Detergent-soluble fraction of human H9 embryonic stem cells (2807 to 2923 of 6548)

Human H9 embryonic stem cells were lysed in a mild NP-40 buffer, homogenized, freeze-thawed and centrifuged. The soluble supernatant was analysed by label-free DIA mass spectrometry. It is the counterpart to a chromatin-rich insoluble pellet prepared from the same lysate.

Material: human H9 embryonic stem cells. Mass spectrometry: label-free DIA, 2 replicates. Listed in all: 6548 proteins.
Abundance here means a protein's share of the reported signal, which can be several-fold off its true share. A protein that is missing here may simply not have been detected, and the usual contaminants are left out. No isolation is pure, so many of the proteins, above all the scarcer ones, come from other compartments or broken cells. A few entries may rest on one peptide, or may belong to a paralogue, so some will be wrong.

{"Symbol": "RBM26", "Protein id": "Q5T8P6", "Name": "RNA-binding protein 26", "Amount (ppm)": 42, "Known location": ""}
{"Symbol": "RECQL", "Protein id": "P46063", "Name": "ATP-dependent DNA helicase Q1", "Amount (ppm)": 42, "Known location": "nucleus"}
{"Symbol": "FAM241B", "Protein id": "Q96D05", "Name": "Protein FAM241B", "Amount (ppm)": 42, "Known location": "membrane"}
{"Symbol": "EMC6", "Protein id": "Q9BV81", "Name": "ER membrane protein complex subunit 6", "Amount (ppm)": 42, "Known location": "endoplasmic reticulum"}
{"Symbol": "GOLIM4", "Protein id": "O00461", "Name": "Golgi integral membrane protein 4", "Amount (ppm)": 42, "Known location": "Golgi and endosome membrane"}
{"Symbol": "RNF114", "Protein id": "Q9Y508", "Name": "E3 ubiquitin-protein ligase RNF114", "Amount (ppm)": 42, "Known location": "cytoplasm and nucleus"}
{"Symbol": "THOC2", "Protein id": "Q8NI27", "Name": "THO complex subunit 2", "Amount (ppm)": 42, "Known location": "nucleus and cytoplasm"}
{"Symbol": "ABCF3", "Protein id": "Q9NUQ8", "Name": "ATP-binding cassette sub-family F member 3", "Amount (ppm)": 42, "Known location": ""}
{"Symbol": "IGSF8", "Protein id": "Q969P0", "Name": "Immunoglobulin superfamily member 8", "Amount (ppm)": 42, "Known location": "cell membrane"}
{"Symbol": "RRP7A", "Protein id": "Q9Y3A4", "Name": "Ribosomal RNA-processing protein 7 homolog A", "Amount (ppm)": 42, "Known location": "nucleus and nucleolus"}
{"Symbol": "PMS1", "Protein id": "P54277", "Name": "PMS1 protein homolog 1", "Amount (ppm)": 42, "Known location": "nucleus"}
{"Symbol": "LNPK", "Protein id": "Q9C0E8", "Name": "Endoplasmic reticulum junction formation protein lunapark", "Amount (ppm)": 42, "Known location": "endoplasmic reticulum"}
{"Symbol": "GSTK1", "Protein id": "Q9Y2Q3", "Name": "Glutathione S-transferase kappa 1", "Amount (ppm)": 42, "Known location": "peroxisome"}
{"Symbol": "H2BC26", "Protein id": "Q8N257", "Name": "Histone H2B type 3-B", "Amount (ppm)": 42, "Known location": "nucleus and chromosome"}
{"Symbol": "PROCR", "Protein id": "Q9UNN8", "Name": "Endothelial protein C receptor", "Amount (ppm)": 42, "Known location": "membrane"}
{"Symbol": "PPID", "Protein id": "Q08752", "Name": "Peptidyl-prolyl cis-trans isomerase D", "Amount (ppm)": 41, "Known location": "cytoplasm and nucleus"}
{"Symbol": "FHL2", "Protein id": "Q14192", "Name": "Four and a half LIM domains protein 2", "Amount (ppm)": 41, "Known location": "cytoplasm and nucleus"}
{"Symbol": "RASA1", "Protein id": "P20936", "Name": "Ras GTPase-activating protein 1", "Amount (ppm)": 41, "Known location": "cytoplasm"}
{"Symbol": "S100A13", "Protein id": "Q99584", "Name": "Protein S100-A13", "Amount (ppm)": 41, "Known location": "cytoplasm and secreted"}
{"Symbol": "MRS2", "Protein id": "Q9HD23", "Name": "Magnesium transporter MRS2 homolog, mitochondrial", "Amount (ppm)": 41, "Known location": "mitochondrion"}
{"Symbol": "DCAF13", "Protein id": "Q9NV06", "Name": "DDB1- and CUL4-associated factor 13", "Amount (ppm)": 41, "Known location": "nucleus and nucleolus"}
{"Symbol": "ROR1", "Protein id": "Q01973", "Name": "Inactive tyrosine-protein kinase transmembrane receptor ROR1", "Amount (ppm)": 41, "Known location": "membrane and cell projection"}
{"Symbol": "RCE1", "Protein id": "Q9Y256", "Name": "CAAX prenyl protease 2", "Amount (ppm)": 41, "Known location": "endoplasmic reticulum"}
{"Symbol": "IRF3", "Protein id": "Q14653", "Name": "Interferon regulatory factor 3", "Amount (ppm)": 41, "Known location": "cytoplasm and nucleus"}
{"Symbol": "TOM1", "Protein id": "O60784", "Name": "Target of Myb1 membrane trafficking protein", "Amount (ppm)": 41, "Known location": "cytoplasm and endosome membrane"}
{"Symbol": "HEATR5B", "Protein id": "Q9P2D3", "Name": "HEAT repeat-containing protein 5B", "Amount (ppm)": 41, "Known location": "cytoplasm and perinuclear region"}
{"Symbol": "TMED1", "Protein id": "Q13445", "Name": "Transmembrane emp24 domain-containing protein 1", "Amount (ppm)": 41, "Known location": "cell membrane and endoplasmic reticulum"}
{"Symbol": "EIF2B4", "Protein id": "Q9UI10", "Name": "Translation initiation factor eIF2B subunit delta", "Amount (ppm)": 41, "Known location": "cytoplasm and cytosol"}
{"Symbol": "TIMM17A", "Protein id": "Q99595", "Name": "Mitochondrial import inner membrane translocase subunit Tim17-A", "Amount (ppm)": 41, "Known location": "mitochondrion"}
{"Symbol": "PMM2", "Protein id": "O15305", "Name": "Phosphomannomutase 2", "Amount (ppm)": 41, "Known location": "cytoplasm"}
{"Symbol": "DNMT3A", "Protein id": "Q9Y6K1", "Name": "DNA (cytosine-5)-methyltransferase 3A", "Amount (ppm)": 41, "Known location": "nucleus and chromosome"}
{"Symbol": "ARHGEF1", "Protein id": "Q92888", "Name": "Rho guanine nucleotide exchange factor 1", "Amount (ppm)": 41, "Known location": "cytoplasm and membrane"}
{"Symbol": "IDI1", "Protein id": "Q13907", "Name": "Isopentenyl-diphosphate Delta-isomerase 1", "Amount (ppm)": 41, "Known location": "peroxisome"}
{"Symbol": "MTARC2", "Protein id": "Q969Z3", "Name": "Mitochondrial amidoxime reducing component 2", "Amount (ppm)": 41, "Known location": "mitochondrion and peroxisome"}
{"Symbol": "RAC3", "Protein id": "P60763", "Name": "Ras-related C3 botulinum toxin substrate 3", "Amount (ppm)": 41, "Known location": "cytoplasm and endomembrane system"}
{"Symbol": "DDX28", "Protein id": "Q9NUL7", "Name": "Probable ATP-dependent RNA helicase DDX28", "Amount (ppm)": 41, "Known location": "nucleus and mitochondrion"}
{"Symbol": "IPO8", "Protein id": "O15397", "Name": "Importin-8", "Amount (ppm)": 41, "Known location": "cytoplasm and nucleus"}
{"Symbol": "OGFOD1", "Protein id": "Q8N543", "Name": "Prolyl 3-hydroxylase OGFOD1", "Amount (ppm)": 41, "Known location": "cytoplasm and nucleus"}
{"Symbol": "UBA5", "Protein id": "Q9GZZ9", "Name": "Ubiquitin-like modifier-activating enzyme 5", "Amount (ppm)": 41, "Known location": "cytoplasm and nucleus"}
{"Symbol": "JPH1", "Protein id": "Q9HDC5", "Name": "Junctophilin-1", "Amount (ppm)": 41, "Known location": "cell membrane and endoplasmic reticulum"}
{"Symbol": "CTDP1", "Protein id": "Q9Y5B0", "Name": "RNA polymerase II subunit A C-terminal domain phosphatase", "Amount (ppm)": 41, "Known location": "nucleus and cytoplasm"}
{"Symbol": "PTRHD1", "Protein id": "Q6GMV3", "Name": "Putative peptidyl-tRNA hydrolase PTRHD1", "Amount (ppm)": 41, "Known location": ""}
{"Symbol": "TRMT6", "Protein id": "Q9UJA5", "Name": "tRNA (adenine(58)-N(1))-methyltransferase non-catalytic subunit TRM6", "Amount (ppm)": 41, "Known location": "nucleus"}
{"Symbol": "PSMB7", "Protein id": "Q99436", "Name": "Proteasome subunit beta type-7", "Amount (ppm)": 41, "Known location": "cytoplasm and nucleus"}
{"Symbol": "ERCC2", "Protein id": "P18074", "Name": "General transcription and DNA repair factor IIH helicase subunit XPD", "Amount (ppm)": 41, "Known location": "nucleus and cytoplasm"}
{"Symbol": "TRA2A", "Protein id": "Q13595", "Name": "Transformer-2 protein homolog alpha", "Amount (ppm)": 41, "Known location": "nucleus"}
{"Symbol": "PLGRKT", "Protein id": "Q9HBL7", "Name": "Plasminogen receptor (KT)", "Amount (ppm)": 41, "Known location": "cell membrane"}
{"Symbol": "WDFY1", "Protein id": "Q8IWB7", "Name": "WD repeat and FYVE domain-containing protein 1", "Amount (ppm)": 41, "Known location": "early endosome"}
{"Symbol": "ARID2", "Protein id": "Q68CP9", "Name": "AT-rich interactive domain-containing protein 2", "Amount (ppm)": 41, "Known location": "nucleus"}
{"Symbol": "LIMD1", "Protein id": "Q9UGP4", "Name": "LIM domain-containing protein 1", "Amount (ppm)": 41, "Known location": "cytoplasm and nucleus"}
{"Symbol": "NUP188", "Protein id": "Q5SRE5", "Name": "Nucleoporin NUP188", "Amount (ppm)": 41, "Known location": "nucleus and nuclear pore complex"}
{"Symbol": "CTSZ", "Protein id": "Q9UBR2", "Name": "Cathepsin Z", "Amount (ppm)": 41, "Known location": "lysosome"}
{"Symbol": "GALNT1", "Protein id": "Q10472", "Name": "Polypeptide N-acetylgalactosaminyltransferase 1", "Amount (ppm)": 41, "Known location": "Golgi and secreted"}
{"Symbol": "ECE1", "Protein id": "P42892", "Name": "Endothelin-converting enzyme 1", "Amount (ppm)": 41, "Known location": "cell membrane"}
{"Symbol": "VRK1", "Protein id": "Q99986", "Name": "Serine/threonine-protein kinase VRK1", "Amount (ppm)": 41, "Known location": "nucleus and cytoplasm"}
{"Symbol": "TMEM126A", "Protein id": "Q9H061", "Name": "Transmembrane protein 126A", "Amount (ppm)": 41, "Known location": "mitochondrion"}
{"Symbol": "ARL1", "Protein id": "P40616", "Name": "ADP-ribosylation factor-like protein 1", "Amount (ppm)": 41, "Known location": "Golgi and membrane"}
{"Symbol": "ESYT2", "Protein id": "A0FGR8", "Name": "Extended synaptotagmin-2", "Amount (ppm)": 41, "Known location": "cell membrane and endoplasmic reticulum"}
{"Symbol": "CD40", "Protein id": "P25942", "Name": "Tumor necrosis factor receptor superfamily member 5", "Amount (ppm)": 40, "Known location": "cell membrane and secreted"}
{"Symbol": "LIN28B", "Protein id": "Q6ZN17", "Name": "Protein lin-28 homolog B", "Amount (ppm)": 40, "Known location": "nucleus and nucleolus"}
{"Symbol": "MASTL", "Protein id": "Q96GX5", "Name": "Serine/threonine-protein kinase greatwall", "Amount (ppm)": 40, "Known location": "cytoplasm and cytoskeleton"}
{"Symbol": "FNTA", "Protein id": "P49354", "Name": "Protein farnesyltransferase/geranylgeranyltransferase type-1 subunit alpha", "Amount (ppm)": 40, "Known location": ""}
{"Symbol": "CYB5R2", "Protein id": "Q6BCY4", "Name": "NADH-cytochrome b5 reductase 2", "Amount (ppm)": 40, "Known location": ""}
{"Symbol": "AP1M1", "Protein id": "Q9BXS5", "Name": "AP-1 complex subunit mu-1", "Amount (ppm)": 40, "Known location": "Golgi and cytoplasmic vesicle"}
{"Symbol": "POLA1", "Protein id": "P09884", "Name": "DNA polymerase alpha catalytic subunit", "Amount (ppm)": 40, "Known location": "nucleus and cytoplasm"}
{"Symbol": "GID8", "Protein id": "Q9NWU2", "Name": "Glucose-induced degradation protein 8 homolog", "Amount (ppm)": 40, "Known location": "cytoplasm and nucleus"}
{"Symbol": "EIF2B3", "Protein id": "Q9NR50", "Name": "Translation initiation factor eIF2B subunit gamma", "Amount (ppm)": 40, "Known location": "cytoplasm and cytosol"}
{"Symbol": "RPL26L1", "Protein id": "Q9UNX3", "Name": "Ribosomal protein uL24-like", "Amount (ppm)": 40, "Known location": ""}
{"Symbol": "RNF13", "Protein id": "O43567", "Name": "E3 ubiquitin-protein ligase RNF13", "Amount (ppm)": 40, "Known location": "endoplasmic reticulum and late endosome membrane"}
{"Symbol": "CDK2", "Protein id": "P24941", "Name": "Cyclin-dependent kinase 2", "Amount (ppm)": 40, "Known location": "cytoplasm and cytoskeleton"}
{"Symbol": "PRKRA", "Protein id": "O75569", "Name": "Interferon-inducible double-stranded RNA-dependent protein kinase activator A", "Amount (ppm)": 40, "Known location": "cytoplasm and perinuclear region"}
{"Symbol": "NIT1", "Protein id": "Q86X76", "Name": "Deaminated glutathione amidase", "Amount (ppm)": 40, "Known location": "mitochondrion and cytoplasm"}
{"Symbol": "GINS3", "Protein id": "Q9BRX5", "Name": "DNA replication complex GINS protein PSF3", "Amount (ppm)": 40, "Known location": "nucleus and chromosome"}
{"Symbol": "EIF2B5", "Protein id": "Q13144", "Name": "Translation initiation factor eIF2B subunit epsilon", "Amount (ppm)": 40, "Known location": "cytoplasm and cytosol"}
{"Symbol": "GALK1", "Protein id": "P51570", "Name": "Galactokinase", "Amount (ppm)": 40, "Known location": ""}
{"Symbol": "CTSL", "Protein id": "P07711", "Name": "Procathepsin L", "Amount (ppm)": 40, "Known location": "lysosome and apical cell membrane"}
{"Symbol": "GMPPB", "Protein id": "Q9Y5P6", "Name": "Mannose-1-phosphate guanylyltransferase catalytic subunit beta", "Amount (ppm)": 40, "Known location": "cytoplasm"}
{"Symbol": "DHODH", "Protein id": "Q02127", "Name": "Dihydroorotate dehydrogenase (quinone), mitochondrial", "Amount (ppm)": 40, "Known location": "mitochondrion"}
{"Symbol": "PITHD1", "Protein id": "Q9GZP4", "Name": "PITH domain-containing protein 1", "Amount (ppm)": 40, "Known location": "cytoplasm"}
{"Symbol": "CCDC51", "Protein id": "Q96ER9", "Name": "Mitochondrial potassium channel", "Amount (ppm)": 40, "Known location": "mitochondrion"}
{"Symbol": "MCU", "Protein id": "Q8NE86", "Name": "Calcium uniporter protein, mitochondrial", "Amount (ppm)": 40, "Known location": "mitochondrion"}
{"Symbol": "MRPS10", "Protein id": "P82664", "Name": "Small ribosomal subunit protein uS10m", "Amount (ppm)": 40, "Known location": "mitochondrion"}
{"Symbol": "ILKAP", "Protein id": "Q9H0C8", "Name": "Integrin-linked kinase-associated serine/threonine phosphatase 2C", "Amount (ppm)": 40, "Known location": "cytoplasm"}
{"Symbol": "GON7", "Protein id": "Q9BXV9", "Name": "EKC/KEOPS complex subunit GON7", "Amount (ppm)": 40, "Known location": "nucleus"}
{"Symbol": "LLGL2", "Protein id": "Q6P1M3", "Name": "LLGL scribble cell polarity complex component 2", "Amount (ppm)": 40, "Known location": "cytoplasm"}
{"Symbol": "HIP1", "Protein id": "O00291", "Name": "Huntingtin-interacting protein 1", "Amount (ppm)": 40, "Known location": "cytoplasm and nucleus"}
{"Symbol": "BSDC1", "Protein id": "Q9NW68", "Name": "BSD domain-containing protein 1", "Amount (ppm)": 40, "Known location": ""}
{"Symbol": "CORO1A", "Protein id": "P31146", "Name": "Coronin-1A", "Amount (ppm)": 40, "Known location": "cytoplasm and cytoskeleton"}
{"Symbol": "VTI1B", "Protein id": "Q9UEU0", "Name": "Vesicle transport through interaction with t-SNAREs homolog 1B", "Amount (ppm)": 40, "Known location": "early endosome membrane and late endosome membrane"}
{"Symbol": "MAP7D1", "Protein id": "Q3KQU3", "Name": "MAP7 domain-containing protein 1", "Amount (ppm)": 40, "Known location": "cytoplasm and cytoskeleton"}
{"Symbol": "ERAP1", "Protein id": "Q9NZ08", "Name": "Endoplasmic reticulum aminopeptidase 1", "Amount (ppm)": 40, "Known location": "endoplasmic reticulum"}
{"Symbol": "SIRT1", "Protein id": "Q96EB6", "Name": "NAD-dependent protein deacetylase sirtuin-1", "Amount (ppm)": 40, "Known location": "nucleus and pml body"}
{"Symbol": "TLE3", "Protein id": "Q04726", "Name": "Transducin-like enhancer protein 3", "Amount (ppm)": 40, "Known location": "nucleus"}
{"Symbol": "CTSA", "Protein id": "P10619", "Name": "Lysosomal protective protein", "Amount (ppm)": 40, "Known location": "lysosome"}
{"Symbol": "RPRD2", "Protein id": "Q5VT52", "Name": "Regulation of nuclear pre-mRNA domain-containing protein 2", "Amount (ppm)": 40, "Known location": ""}
{"Symbol": "LTV1", "Protein id": "Q96GA3", "Name": "Protein LTV1 homolog", "Amount (ppm)": 40, "Known location": "cytoplasm"}
{"Symbol": "POLR2C", "Protein id": "P19387", "Name": "DNA-directed RNA polymerase II subunit RPB3", "Amount (ppm)": 40, "Known location": "nucleus"}
{"Symbol": "FLVCR1", "Protein id": "Q9Y5Y0", "Name": "Choline/ethanolamine transporter FLVCR1", "Amount (ppm)": 40, "Known location": "cell membrane and mitochondrion"}
{"Symbol": "ABI1", "Protein id": "Q8IZP0", "Name": "Abl interactor 1", "Amount (ppm)": 40, "Known location": "cytoplasm and nucleus"}
{"Symbol": "ADNP", "Protein id": "Q9H2P0", "Name": "Activity-dependent neuroprotector homeobox protein", "Amount (ppm)": 40, "Known location": "nucleus and chromosome"}
{"Symbol": "SYNE2", "Protein id": "Q8WXH0", "Name": "Nesprin-2", "Amount (ppm)": 40, "Known location": "nucleus and sarcoplasmic reticulum membrane"}
{"Symbol": "STX6", "Protein id": "O43752", "Name": "Syntaxin-6", "Amount (ppm)": 40, "Known location": "Golgi and recycling endosome membrane"}
{"Symbol": "SLC4A7", "Protein id": "Q9Y6M7", "Name": "Sodium bicarbonate cotransporter 3", "Amount (ppm)": 40, "Known location": "basolateral cell membrane and apical cell membrane"}
{"Symbol": "CDCA2", "Protein id": "Q69YH5", "Name": "Cell division cycle-associated protein 2", "Amount (ppm)": 40, "Known location": "nucleus"}
{"Symbol": "RNMT", "Protein id": "O43148", "Name": "mRNA cap guanine-N(7) methyltransferase", "Amount (ppm)": 40, "Known location": "nucleus"}
{"Symbol": "BAK1", "Protein id": "Q16611", "Name": "Bcl-2 homologous antagonist/killer", "Amount (ppm)": 40, "Known location": "mitochondrion"}
{"Symbol": "CTTNBP2NL", "Protein id": "Q9P2B4", "Name": "CTTNBP2 N-terminal-like protein", "Amount (ppm)": 40, "Known location": "cell projection and lamellipodium"}
{"Symbol": "GOLGA7", "Protein id": "Q7Z5G4", "Name": "Golgin subfamily A member 7", "Amount (ppm)": 40, "Known location": "Golgi"}
{"Symbol": "PITPNA", "Protein id": "Q00169", "Name": "Phosphatidylinositol transfer protein alpha isoform", "Amount (ppm)": 40, "Known location": "cytoplasm and nucleus"}
{"Symbol": "POLD3", "Protein id": "Q15054", "Name": "DNA polymerase delta subunit 3", "Amount (ppm)": 40, "Known location": "cytoplasm and nucleus"}
{"Symbol": "UGT3A2", "Protein id": "Q3SY77", "Name": "UDP-glucuronosyltransferase 3A2", "Amount (ppm)": 40, "Known location": "membrane"}
{"Symbol": "PTPN2", "Protein id": "P17706", "Name": "Tyrosine-protein phosphatase non-receptor type 2", "Amount (ppm)": 39, "Known location": "endoplasmic reticulum and nucleus"}
{"Symbol": "ANO10", "Protein id": "Q9NW15", "Name": "Anoctamin-10", "Amount (ppm)": 39, "Known location": "cell membrane"}
{"Symbol": "POMP", "Protein id": "Q9Y244", "Name": "Proteasome maturation protein", "Amount (ppm)": 39, "Known location": "cytoplasm and cytosol"}
{"Symbol": "ACADSB", "Protein id": "P45954", "Name": "Short/branched chain specific acyl-CoA dehydrogenase, mitochondrial", "Amount (ppm)": 39, "Known location": "mitochondrion"}
{"Symbol": "BUD31", "Protein id": "P41223", "Name": "Protein BUD31 homolog", "Amount (ppm)": 39, "Known location": "nucleus"}
{"Symbol": "EIF2B1", "Protein id": "Q14232", "Name": "Translation initiation factor eIF2B subunit alpha", "Amount (ppm)": 39, "Known location": "cytoplasm and cytosol"}